== MMP1091 (UTP--glucose-1-phosphate uridylyltransferase) in Methanococcus maripaludis [Q6LYA0] ==

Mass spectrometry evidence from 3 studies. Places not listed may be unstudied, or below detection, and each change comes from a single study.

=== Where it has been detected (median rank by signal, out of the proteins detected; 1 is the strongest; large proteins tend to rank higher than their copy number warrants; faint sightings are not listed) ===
* cultured cells  #430 of 730 (3 studies, 430 to 440)
* cultured cells (Methanococcus maripaludis with Desulfovibrio vulgaris)  #1000 of 3000 (1 study)

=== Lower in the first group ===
* syntrophic coculture of Methanococcus maripaludis and Desulfovibrio vulgaris | HR2 coculture sample 300 vs ancestral coculture | 2.1-fold (n=5)